== Coronin-like protein (CRN1) in Saccharomyces cerevisiae ==

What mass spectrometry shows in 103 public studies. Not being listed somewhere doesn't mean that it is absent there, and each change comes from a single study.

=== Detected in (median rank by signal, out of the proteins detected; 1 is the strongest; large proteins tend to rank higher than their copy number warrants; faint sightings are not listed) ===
• cultured cells | rank 520 of 2800 (92 studies, middle half 420 to 660)
• colonies | rank 750 of 2500 (1 study)
• meiotic cells | rank 770 of 2600 (1 study)

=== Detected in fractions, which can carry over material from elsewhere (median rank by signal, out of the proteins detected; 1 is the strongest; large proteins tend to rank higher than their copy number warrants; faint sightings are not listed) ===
• cultured cells, 1,000 g pellet | rank 200 of 3900 (1 study)
• cultured cells, 24,000 g pellet | rank 190 of 3400 (1 study)
• cultured cells, 12,000 g pellet | rank 200 of 3600 (1 study)
• cultured cells, 3,000 g pellet | rank 270 of 3900 (1 study)
• cultured cells, 6,000 g pellet | rank 360 of 4000 (1 study)
• cultured cells, 78,000 g pellet | rank 330 of 2800 (1 study)
• cultured cells, soluble fraction | rank 470 of 2700 (2 studies, 460 to 470)
• cultured cells, crude membranes | rank 530 of 3500 (1 study)
• cultured cells, cytosol | rank 600 of 2600 (1 study)
• cultured cells, chromatin | rank 770 of 4000 (1 study)
• cultured cells, insoluble fraction | rank 790 of 3300 (1 study)
• cultured cells, mitochondria | rank 950 of 3500 (2 studies, 890 to 1000)
• cultured cells, nucleus | rank 950 of 3400 (1 study)

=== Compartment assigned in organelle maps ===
• actin-associated | yeast cells
• actin cytoskeleton | yeast cells

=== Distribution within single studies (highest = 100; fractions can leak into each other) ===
• fractions of cultured cells: whole 100, crude membranes 75, ER membranes, Rtn1 immunoisolation 50, carbonate-washed membranes 19
• fractions of cultured cells: 50 kDa filter retentate 100, 100 kDa filter retentate 87, 30 kDa filter retentate 47
• fractions of cultured cells: 1,000 g pellet 100, 3,000 g pellet 79, 24,000 g pellet 71, 12,000 g pellet 70, down to cytosol 17

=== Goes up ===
• nitrogen limitation (C/N 50) vs carbon limitation [Saccharomyces cerevisiae chemostat cultures at dilution rate 0.2 per hour]: 1.6× (n=2)
• NatB catalytic subunit (naa20) knockout vs wild type, both in synthetic complete medium at 30 °C [BY4741 yeast cells]: 1.6× (n=4)
• Sam37 S194E,S199E,T201E phosphomimetic mutant vs wild type, both at 37 °C [mitochondria isolated from Saccharomyces cerevisiae YPH499 cells]: 2× (n=4)

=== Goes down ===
• tunicamycin (4 h) vs untreated [wild-type Saccharomyces cerevisiae cells grown in SCD medium]: 1.6× (n=4)
• tunicamycin (4 h) vs untreated, in rpn4 deletion cells [wild-type Saccharomyces cerevisiae cells grown in SCD medium]: 1.7× (n=4)

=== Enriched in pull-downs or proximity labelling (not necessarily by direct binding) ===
• eGFP-Atg8 pull-down (wild-type Ede1) vs untagged control [anti-GFP pull-downs from rapamycin-treated Saccharomyces cerevisiae cells]: 41× (n=4)
• eGFP-Atg8 pull-down vs untagged control [anti-GFP pull-downs from rapamycin-treated Saccharomyces cerevisiae cells]: 20× (n=4)

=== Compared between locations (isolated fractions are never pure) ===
• pellet vs supernatant fraction, unstressed [high-speed sedimentation fractions of cross-linked lysate of Saccharomyces cerevisiae cells expressing Myc-tagged Tpk3]: 2.8× lower (n=3)
• Elo3-isolated ER membranes vs whole cell lysate [Saccharomyces cerevisiae cells expressing Elo3 bait grown in SCD complete medium]: 4.9× lower (n=3)
• Rtn1-isolated ER membranes vs whole cell lysate [Saccharomyces cerevisiae cells expressing Rtn1 bait grown in SCD complete medium]: 4.2× lower (n=3)

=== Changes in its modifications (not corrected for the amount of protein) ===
• S410 phosphorylation (Q06440): 8 days of starvation vs exponential growth, both untreated [Saccharomyces cerevisiae cells grown in SD medium]: 3.5× higher (n=3)
• S441 phosphorylation (Q06440): 8 days of starvation vs exponential growth, both untreated [Saccharomyces cerevisiae cells grown in SD medium]: 3.2× higher (n=3)
• S441 phosphorylation (Q06440): starvation vs exponential growth [Saccharomyces cerevisiae BY4741 cells]: 3.2× higher (n=2)
• S454 phosphorylation (Q06440): 8 days of starvation vs exponential growth, both untreated [Saccharomyces cerevisiae cells grown in SD medium]: 7× lower (n=3)
• S456 phosphorylation (Q06440): starvation vs exponential growth [Saccharomyces cerevisiae BY4741 cells]: 2.4× higher (n=2)
• S462 phosphorylation (Q06440): 8 days of starvation vs exponential growth, both untreated [Saccharomyces cerevisiae cells grown in SD medium]: 9× higher (n=3)
• S463 phosphorylation (Q06440): starvation vs exponential growth [Saccharomyces cerevisiae BY4741 cells]: 4.9× higher (n=2)
• S465 phosphorylation (Q06440): 8 days of starvation vs exponential growth, both untreated [Saccharomyces cerevisiae cells grown in SD medium]: 5.3× higher (n=3)
• S476 phosphorylation (Q06440): 8 days of starvation vs exponential growth, both untreated [Saccharomyces cerevisiae cells grown in SD medium]: quantified only in day 8 untreated (n=3)
• S485 phosphorylation (Q06440): 8 days of starvation vs exponential growth, both untreated [Saccharomyces cerevisiae cells grown in SD medium]: 6.8× higher (n=3)
• S485 phosphorylation (Q06440): starvation vs exponential growth [Saccharomyces cerevisiae BY4741 cells]: 2.2× lower (n=2)
• S497 phosphorylation (Q06440): rapamycin for 1 h vs untreated, in npr1 deletion cells [Saccharomyces cerevisiae cells grown in synthetic dextrose complete medium]: 2.5× higher (n=3)
• S567 phosphorylation (Q06440): 8 days of starvation vs exponential growth, both untreated [Saccharomyces cerevisiae cells grown in SD medium]: 2.6× higher (n=3)
• S567 phosphorylation (Q06440): starvation vs exponential growth [Saccharomyces cerevisiae BY4741 cells]: 5.8× higher (n=2)
• S573 phosphorylation (Q06440): nitrogen starvation vs exponential growth, wild type [Saccharomyces cerevisiae wild-type cells grown in synthetic dextrose complete medium]: 1.6× higher (n=6)
• T466 phosphorylation (Q06440): heat shock vs exponential growth, both untreated [Saccharomyces cerevisiae cells grown in SD medium]: quantified only in exponential untreated (n=3)
• T517 phosphorylation (Q06440): rapamycin for 1 h vs untreated, in npr1 deletion cells [Saccharomyces cerevisiae cells grown in synthetic dextrose complete medium]: 2.1× higher (n=3)
• T517 phosphorylation (Q06440): nitrogen starvation vs exponential growth, wild type [Saccharomyces cerevisiae wild-type cells grown in synthetic dextrose complete medium]: 1.7× higher (n=6)
• T520 phosphorylation (Q06440): nocodazole mitotic arrest (90 min) vs early S-phase (30 min) after release from G1 [W303 Saccharomyces cerevisiae cells synchronized in G1 with alpha factor and released]: 1.4× lower (n=3)
• T520 phosphorylation (Q06440): 8 days of starvation vs exponential growth, both untreated [Saccharomyces cerevisiae cells grown in SD medium]: 3.4× higher (n=3)
• T575 phosphorylation (Q06440): 8 days of starvation vs exponential growth, both untreated [Saccharomyces cerevisiae cells grown in SD medium]: 14× higher (n=3)
• T575 phosphorylation (Q06440): starvation vs exponential growth [Saccharomyces cerevisiae BY4741 cells]: 14× higher (n=2)